# Equus caballus SLC2A1 Solute carrier family 2 member 1

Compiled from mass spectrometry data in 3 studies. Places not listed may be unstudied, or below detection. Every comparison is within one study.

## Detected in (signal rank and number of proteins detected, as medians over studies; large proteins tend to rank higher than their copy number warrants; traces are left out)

articular cartilage [no. 660 of 3000 (1 study)]
deep digital flexor tendon [no. 1600 of 3900 (1 study)]
myofibroblasts [no. 1600 of 3200 (1 study)]
superficial digital flexor tendon [no. 2800 of 4600 (1 study)]

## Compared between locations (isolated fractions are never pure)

deep digital flexor tendon vs common digital extensor tendon [Equus caballus]: 2.9× higher (n=19)
superficial digital flexor tendon vs common digital extensor tendon [Equus caballus]: 1.6× higher (n=19)